# DAPK3, Protein kinase domain-containing protein, Cavia porcellus [A0A286XZK0]

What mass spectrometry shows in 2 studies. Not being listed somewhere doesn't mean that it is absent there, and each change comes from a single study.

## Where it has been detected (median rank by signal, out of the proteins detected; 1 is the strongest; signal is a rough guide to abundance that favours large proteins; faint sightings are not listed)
• choroid: rank 2300 of 6700 (1 study)
• sclera: rank 3300 of 6100 (1 study)

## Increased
• aortic constriction plus isoproterenol heart failure vs sham control [left ventricle free wall of guinea pig hearts]: 2-fold (n=4)